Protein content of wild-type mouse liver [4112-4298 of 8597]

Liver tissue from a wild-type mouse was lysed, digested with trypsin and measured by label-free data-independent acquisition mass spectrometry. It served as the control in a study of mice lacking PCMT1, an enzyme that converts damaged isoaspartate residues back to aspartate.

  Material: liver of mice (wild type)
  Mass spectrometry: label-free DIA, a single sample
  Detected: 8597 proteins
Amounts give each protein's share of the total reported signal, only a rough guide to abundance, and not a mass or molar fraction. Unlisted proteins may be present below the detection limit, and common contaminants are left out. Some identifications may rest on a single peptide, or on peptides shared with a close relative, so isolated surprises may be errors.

| rank | gene name | accession | name | amount (ppm) |
| --- | --- | --- | --- | --- |
| 4112 | Pld3 | O35405 | 5'-3' exonuclease PLD3 | 15 |
| 4113 | Plcg2 | Q8CIH5 | 1-phosphatidylinositol 4,5-bisphosphate phosphodiesterase gamma-2 | 15 |
| 4114 | Map1s | Q8C052 | Microtubule-associated protein 1S | 15 |
| 4115 | Zfand1 | Q8BFR6 | AN1-type zinc finger protein 1 | 15 |
| 4116 | Cbx1 | P83917 | Chromobox protein homolog 1 | 15 |
| 4117 | Fbxo6 | Q9QZN4 | F-box only protein 6 | 15 |
| 4118 | Mcrip1 | Q3UGS4 | Mapk-regulated corepressor-interacting protein 1 | 15 |
| 4119 | Mrpl44 | Q9CY73 | Large ribosomal subunit protein mL44 | 15 |
| 4120 | Agps | Q8C0I1 | Alkyldihydroxyacetonephosphate synthase, peroxisomal | 15 |
| 4121 | Tagln | P37804 | Transgelin | 15 |
| 4122 | Sdsl | Q8R238 | Serine dehydratase-like | 15 |
| 4123 | Ovca2 | Q9D7E3 | Esterase OVCA2 | 15 |
| 4124 | Bub1b | Q9Z1S0 | Mitotic checkpoint serine/threonine-protein kinase BUB1 beta | 15 |
| 4125 | Slc1a4 | O35874 | Neutral amino acid transporter A | 15 |
| 4126 | Trmt6 | Q8CE96 | tRNA (adenine(58)-N(1))-methyltransferase non-catalytic subunit TRM6 | 15 |
| 4127 | Cdc42ep1 | Q91W92 | Cdc42 effector protein 1 | 15 |
| 4128 | Mlx | O08609 | Max-like protein X | 14 |
| 4129 | Adgrl2 | Q8JZZ7 | Adhesion G protein-coupled receptor L2 | 14 |
| 4130 | Slfn5 | Q8CBA2 | Schlafen family member 5 | 14 |
| 4131 | Hdgfl3 | Q9JMG7 | Hepatoma-derived growth factor-related protein 3 | 14 |
| 4132 | Oma1 | Q9D8H7 | Metalloendopeptidase OMA1, mitochondrial | 14 |
| 4133 | Snu13 | Q9D0T1 | NHP2-like protein 1 | 14 |
| 4134 | Tmprss13 | Q5U405 | Transmembrane protease serine 13 | 14 |
| 4135 | Sdf2 | Q9DCT5 | Stromal cell-derived factor 2 | 14 |
| 4136 | Fbxo30 | Q8BJL1 | F-box only protein 30 | 14 |
| 4137 | Pde2a | Q922S4 | cGMP-dependent 3',5'-cyclic phosphodiesterase | 14 |
| 4138 | Shroom1 | Q5SX79 | Protein Shroom1 | 14 |
| 4139 | Fam50a | Q9WV03 | Protein FAM50A | 14 |
| 4140 | Wdr11 | Q8K1X1 | WD repeat-containing protein 11 | 14 |
| 4141 | Nudt16l1 | Q8VHN8 | Tudor-interacting repair regulator protein | 14 |
| 4142 | Unc119b | Q8C4B4 | Protein unc-119 homolog B | 14 |
| 4143 | Nle1 | Q8VEJ4 | Notchless protein homolog 1 | 14 |
| 4144 | Tradd | Q3U0V2 | Tumor necrosis factor receptor type 1-associated DEATH domain protein | 14 |
| 4145 | Pycard | Q9EPB4 | Apoptosis-associated speck-like protein containing a CARD | 14 |
| 4146 | Prp4k | Q61136 | Serine/threonine-protein kinase PRP4 homolog | 14 |
| 4147 | Clp1 | Q99LI9 | Polyribonucleotide 5'-hydroxyl-kinase Clp1 | 14 |
| 4148 | Vwf | Q8CIZ8 | von Willebrand factor | 14 |
| 4149 | Trappc13 | Q3TIR1 | Trafficking protein particle complex subunit 13 | 14 |
| 4150 | Creld1 | Q91XD7 | Protein disulfide isomerase Creld1 | 14 |
| 4151 | Nelfcd | Q922L6 | Negative elongation factor D | 14 |
| 4152 | Tmem167b | Q80X45 | Protein kish-B | 14 |
| 4153 | Psat1 | Q99K85 | Phosphoserine aminotransferase | 14 |
| 4154 | Rnf11 | Q9QYK7 | RING finger protein 11 | 14 |
| 4155 | Ivns1abp | Q920Q8 | Influenza virus NS1A-binding protein homolog | 14 |
| 4156 | Parn | Q8VDG3 | Poly(A)-specific ribonuclease PARN | 14 |
| 4157 | Atp6ap1 | Q9R1Q9 | V-type proton ATPase subunit S1 | 14 |
| 4158 | Hdac2 | P70288 | Histone deacetylase 2 | 14 |
| 4159 | Gdpgp1 | Q3TLS3 | GDP-D-glucose phosphorylase 1 | 14 |
| 4160 | Fabp7 | P51880 | Fatty acid-binding protein, brain | 14 |
| 4161 | Tyk2 | Q9R117 | Non-receptor tyrosine-protein kinase TYK2 | 14 |
| 4162 | Gzf1 | Q4VBD9 | GDNF-inducible zinc finger protein 1 | 14 |
| 4163 | Pank1 | Q8K4K6 | Pantothenate kinase 1 | 14 |
| 4164 | Sptlc2 | P97363 | Serine palmitoyltransferase 2 | 14 |
| 4165 | Nmrk1 | Q91W63 | Nicotinamide riboside kinase 1 | 14 |
| 4166 | Mrps10 | Q80ZK0 | Small ribosomal subunit protein uS10m | 14 |
| 4167 | Cggbp1 | Q8BHG9 | CGG triplet repeat-binding protein 1 | 14 |
| 4168 | Bcas2 | Q9D287 | Pre-mRNA-splicing factor SPF27 | 14 |
| 4169 | Pigk | Q9CXY9 | GPI-anchor transamidase | 14 |
| 4170 | Numb | Q9QZS3 | Protein numb homolog | 14 |
| 4171 | Rnf40 | Q3U319 | E3 ubiquitin-protein ligase BRE1B | 14 |
| 4172 | Pelp1 | Q9DBD5 | Proline-, glutamic acid- and leucine-rich protein 1 | 14 |
| 4173 | Phc2 | Q9QWH1 | Polyhomeotic-like protein 2 | 14 |
| 4174 | Nr2f2 | P43135 | COUP transcription factor 2 | 14 |
| 4175 | Map1lc3a | Q91VR7 | Microtubule-associated protein 1 light chain 3 alpha | 14 |
| 4176 | Hemk1 | Q921L7 | MTRF1L release factor glutamine methyltransferase | 14 |
| 4177 | Ncapd3 | Q6ZQK0 | Condensin-2 complex subunit D3 | 14 |
| 4178 | Ciao2b | Q9D187 | Cytosolic iron-sulfur assembly component 2B | 14 |
| 4179 | Tex30 | Q3TUU5 | Testis-expressed protein 30 | 14 |
| 4180 | H2-T23 | P06339 | H-2 class I histocompatibility antigen, D-37 alpha chain | 14 |
| 4181 | Drap1 | Q9D6N5 | Dr1-associated corepressor | 14 |
| 4182 | Nenf | Q9CQ45 | Neudesin | 14 |
| 4183 | Cbx5 | Q61686 | Chromobox protein homolog 5 | 14 |
| 4184 | Man1a2 | P39098 | Mannosyl-oligosaccharide 1,2-alpha-mannosidase IB | 14 |
| 4185 | Tor1b | Q9ER41 | Torsin-1B | 14 |
| 4186 | Slc35b2 | Q91ZN5 | Adenosine 3'-phospho 5'-phosphosulfate transporter 1 | 14 |
| 4187 | Apoc2 | Q05020 | Apolipoprotein C-II | 14 |
| 4188 | Foxa3 | P35584 | Hepatocyte nuclear factor 3-gamma | 14 |
| 4189 | Pip4p1 | Q3TWL2 | Type 1 phosphatidylinositol 4,5-bisphosphate 4-phosphatase | 14 |
| 4190 | Acot9 | Q9R0X4 | Acyl-coenzyme A thioesterase 9, mitochondrial | 14 |
| 4191 | Rpl22l1 | Q9D7S7 | Ribosomal protein eL22-like 1 | 14 |
| 4192 | Cdkn2aip | Q8BI72 | CDKN2A-interacting protein | 14 |
| 4193 | Ranbp10 | Q6VN19 | Ran-binding protein 10 | 14 |
| 4194 | Ubac2 | Q8R1K1 | Ubiquitin-associated domain-containing protein 2 | 14 |
| 4195 | Zmat2 | Q9CPW7 | Zinc finger matrin-type protein 2 | 14 |
| 4196 | Amn | Q99JB7 | Protein amnionless | 14 |
| 4197 | Cmtr1 | Q9DBC3 | Cap-specific mRNA (nucleoside-2'-O-)-methyltransferase 1 | 14 |
| 4198 | Serpinb8 | O08800 | Serpin B8 | 14 |
| 4199 | Arvcf | P98203 | Splicing regulator ARVCF | 14 |
| 4200 | Psme4 | Q5SSW2 | Proteasome activator complex subunit 4 | 14 |
| 4201 | Nup107 | Q8BH74 | Nuclear pore complex protein Nup107 | 14 |
| 4202 | Htt | P42859 | Huntingtin | 14 |
| 4203 | Ppp1r14a | Q91VC7 | Protein phosphatase 1 regulatory subunit 14A | 14 |
| 4204 | Manba | Q8K2I4 | Beta-mannosidase | 14 |
| 4205 | Fuca1 | Q99LJ1 | Tissue alpha-L-fucosidase | 14 |
| 4206 | Nip7 | Q9CXK8 | 60S ribosome subunit biogenesis protein NIP7 homolog | 14 |
| 4207 | Ccdc102a | Q3TMW1 | Coiled-coil domain-containing protein 102A | 14 |
| 4208 | St3gal1 | P54751 | CMP-N-acetylneuraminate-beta-galactosamide-alpha-2,3-sialyltransferase 1 | 14 |
| 4209 | Pkn1 | P70268 | Serine/threonine-protein kinase N1 | 14 |
| 4210 | Abhd17a | Q99JW1 | Alpha/beta hydrolase domain-containing protein 17A | 14 |
| 4211 | Tbc1d13 | Q8R3D1 | TBC1 domain family member 13 | 14 |
| 4212 | Selenoh | Q3UQA7 | Selenoprotein H | 14 |
| 4213 | Paip2 | Q9D6V8 | Polyadenylate-binding protein-interacting protein 2 | 14 |
| 4214 | Polk | Q9QUG2 | DNA polymerase kappa | 14 |
| 4215 | Prmt8 | Q6PAK3 | Protein arginine N-methyltransferase 8 | 14 |
| 4216 | P01680 | P01680 | Ig kappa chain V-IV region S107B | 14 |
| 4217 | Swi5 | Q8K3D3 | DNA repair protein SWI5 homolog | 14 |
| 4218 | Psmg3 | Q9CZH3 | Proteasome assembly chaperone 3 | 14 |
| 4219 | Elmod2 | Q8BGF6 | ELMO domain-containing protein 2 | 14 |
| 4220 | Lsm2 | O35900 | U6 snRNA-associated Sm-like protein LSm2 | 14 |
| 4221 | Nudt6 | Q8CH40 | Nucleoside diphosphate-linked moiety X motif 6 | 14 |
| 4222 | Senp3 | Q9EP97 | Sentrin-specific protease 3 | 14 |
| 4223 | B4galt1 | P15535 | Beta-1,4-galactosyltransferase 1 | 14 |
| 4224 | Apoc4 | Q61268 | Apolipoprotein C-IV | 14 |
| 4225 | Nanp | Q9CPT3 | N-acylneuraminate-9-phosphatase | 14 |
| 4226 | Galnt10 | Q6P9S7 | Polypeptide N-acetylgalactosaminyltransferase 10 | 14 |
| 4227 | Ndufaf6 | A2AIL4 | NADH dehydrogenase (ubiquinone) complex I, assembly factor 6 | 14 |
| 4228 | Clmn | Q8C5W0 | Calmin | 14 |
| 4229 | Dram2 | Q9CR48 | DNA damage-regulated autophagy modulator protein 2 | 14 |
| 4230 | Timm23 | Q9WTQ8 | Mitochondrial import inner membrane translocase subunit Tim23 | 14 |
| 4231 | B3gat3 | P58158 | Galactosylgalactosylxylosylprotein 3-beta-glucuronosyltransferase 3 | 14 |
| 4232 | Epb41l3 | Q9WV92 | Band 4.1-like protein 3 | 14 |
| 4233 | Abhd15 | Q5F2F2 | Protein ABHD15 | 14 |
| 4234 | Srgap1 | Q91Z69 | SLIT-ROBO Rho GTPase-activating protein 1 | 14 |
| 4235 | Gigyf2 | Q6Y7W8 | GRB10-interacting GYF protein 2 | 14 |
| 4236 | Esrp2 | Q8K0G8 | Epithelial splicing regulatory protein 2 | 14 |
| 4237 | Nup50 | Q9JIH2 | Nuclear pore complex protein Nup50 | 14 |
| 4238 | Rptor | Q8K4Q0 | Regulatory-associated protein of mTOR | 14 |
| 4239 | Tspan7 | Q62283 | Tetraspanin-7 | 14 |
| 4240 | Pik3r1 | P26450 | Phosphatidylinositol 3-kinase regulatory subunit alpha | 14 |
| 4241 | Kansl3 | A2RSY1 | KAT8 regulatory NSL complex subunit 3 | 14 |
| 4242 | Gyg1 | Q9R062 | Glycogenin-1 | 14 |
| 4243 | Usp47 | Q8BY87 | Ubiquitin carboxyl-terminal hydrolase 47 | 14 |
| 4244 | Cdc16 | Q8R349 | Cell division cycle protein 16 homolog | 14 |
| 4245 | Zfand6 | Q9DCH6 | AN1-type zinc finger protein 6 | 14 |
| 4246 | Bap1 | Q99PU7 | Ubiquitin carboxyl-terminal hydrolase BAP1 | 14 |
| 4247 | Armt1 | A6H630 | Damage-control phosphatase ARMT1 | 14 |
| 4248 | Tnpo2 | Q99LG2 | Transportin-2 | 14 |
| 4249 | Znrf2 | Q71FD5 | E3 ubiquitin-protein ligase ZNRF2 | 14 |
| 4250 | Appl1 | Q8K3H0 | DCC-interacting protein 13-alpha | 14 |
| 4251 | Parp14 | Q2EMV9 | Protein mono-ADP-ribosyltransferase PARP14 | 14 |
| 4252 | Ptprcap | Q64697 | Protein tyrosine phosphatase receptor type C-associated protein | 14 |
| 4253 | F12 | Q80YC5 | Coagulation factor XII | 14 |
| 4254 | Ripk1 | Q60855 | Receptor-interacting serine/threonine-protein kinase 1 | 14 |
| 4255 | Ttc19 | Q8CC21 | Tetratricopeptide repeat protein 19, mitochondrial | 14 |
| 4256 | Speg | Q62407 | Striated muscle-specific serine/threonine-protein kinase | 14 |
| 4257 | Xaf1 | Q5NBU8 | XIAP-associated factor 1 | 14 |
| 4258 | Tmod1 | P49813 | Tropomodulin-1 | 14 |
| 4259 | Sdr42e1 | Q9D665 | Short-chain dehydrogenase/reductase family 42E member 1 | 14 |
| 4260 | Pex39 | Q9D727 | Peroxisomal biogenesis factor 39 | 14 |
| 4261 | Vps33a | Q9D2N9 | Vacuolar protein sorting-associated protein 33A | 14 |
| 4262 | Hk1 | P17710 | Hexokinase-1 | 14 |
| 4263 | Siglec1 | Q62230 | Sialoadhesin | 14 |
| 4264 | Htr2b | Q02152 | 5-hydroxytryptamine receptor 2B | 14 |
| 4265 | Stx6 | Q9JKK1 | Syntaxin-6 | 14 |
| 4266 | Tprg1l | Q9DBS2 | Tumor protein p63-regulated gene 1-like protein | 14 |
| 4267 | Itih5 | Q8BJD1 | Inter-alpha-trypsin inhibitor heavy chain H5 | 14 |
| 4268 | Dnmt1 | P13864 | DNA (cytosine-5)-methyltransferase 1 | 13 |
| 4269 | Slc2a9 | Q3T9X0 | Solute carrier family 2, facilitated glucose transporter member 9 | 13 |
| 4270 | Pglyrp2 | Q8VCS0 | N-acetylmuramoyl-L-alanine amidase | 13 |
| 4271 | Dhx32 | Q8BZS9 | Putative pre-mRNA-splicing factor ATP-dependent RNA helicase DHX32 | 13 |
| 4272 | Carnmt1 | Q80UY1 | Carnosine N-methyltransferase | 13 |
| 4273 | Atraid | Q6PGD0 | All-trans retinoic acid-induced differentiation factor | 13 |
| 4274 | Adprh | P54923 | ADP-ribosylhydrolase ARH1 | 13 |
| 4275 | Pias4 | Q9JM05 | E3 SUMO-protein ligase PIAS4 | 13 |
| 4276 | Zdhhc13 | Q9CWU2 | Palmitoyltransferase ZDHHC13 | 13 |
| 4277 | Unc45a | Q99KD5 | Protein unc-45 homolog A | 13 |
| 4278 | Utp14b | Q6EJB6 | U3 small nucleolar RNA-associated protein 14 homolog B | 13 |
| 4279 | Nme6 | O88425 | Nucleoside diphosphate kinase 6 | 13 |
| 4280 | Gpaa1 | Q9WTK3 | GPI-anchor transamidase component GPAA1 | 13 |
| 4281 | Ppfibp1 | Q8C8U0 | Liprin-beta-1 | 13 |
| 4282 | Chmp1a | Q921W0 | Charged multivesicular body protein 1a | 13 |
| 4283 | Cog5 | Q8C0L8 | Conserved oligomeric Golgi complex subunit 5 | 13 |
| 4284 | Tgoln1 | Q62313 | Trans-Golgi network integral membrane protein 1 | 13 |
| 4285 | Commd8 | Q9CZG3 | COMM domain-containing protein 8 | 13 |
| 4286 | Ppie | Q9QZH3 | Peptidyl-prolyl cis-trans isomerase E | 13 |
| 4287 | Exoc1 | Q8R3S6 | Exocyst complex component 1 | 13 |
| 4288 | Bank1 | Q80VH0 | B-cell scaffold protein with ankyrin repeats | 13 |
| 4289 | Cpsf1 | Q9EPU4 | Cleavage and polyadenylation specificity factor subunit 1 | 13 |
| 4290 | Isy1 | Q69ZQ2 | Pre-mRNA-splicing factor ISY1 homolog | 13 |
| 4291 | Cnot2 | Q8C5L3 | CCR4-NOT transcription complex subunit 2 | 13 |
| 4292 | Gar1 | Q9CY66 | H/ACA ribonucleoprotein complex subunit 1 | 13 |
| 4293 | Appbp2 | Q9DAX9 | Amyloid protein-binding protein 2 | 13 |
| 4294 | Rbm15 | Q0VBL3 | RNA-binding protein 15 | 13 |
| 4295 | Mib1 | Q80SY4 | E3 ubiquitin-protein ligase MIB1 | 13 |
| 4296 | Pkn2 | Q8BWW9 | Serine/threonine-protein kinase N2 | 13 |
| 4297 | Ccnd2 | P30280 | G1/S-specific cyclin-D2 | 13 |
| 4298 | Ssbp1 | Q9CYR0 | Single-stranded DNA-binding protein, mitochondrial | 13 |